Title: PLEOSDRAFT_1033008 DNA damage-binding protein 1, Pleurotus ostreatus

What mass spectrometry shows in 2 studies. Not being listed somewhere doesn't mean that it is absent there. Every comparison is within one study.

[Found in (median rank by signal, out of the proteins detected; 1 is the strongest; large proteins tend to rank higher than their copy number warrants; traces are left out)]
• cultured cells [no. 2500 of 3900 (1 study)]

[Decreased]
• xylose only vs glucose only as carbon source, in Pleurotus ostreatus mycelium grown in submerged culture: 2.3-fold (n=2)
• 70% glucose/30% xylose vs glucose only as carbon source, in Pleurotus ostreatus mycelium grown in submerged culture: 1.8-fold (n=2)
• 30% glucose/70% xylose vs glucose only as carbon source, in Pleurotus ostreatus mycelium grown in submerged culture: 1.7-fold (n=2)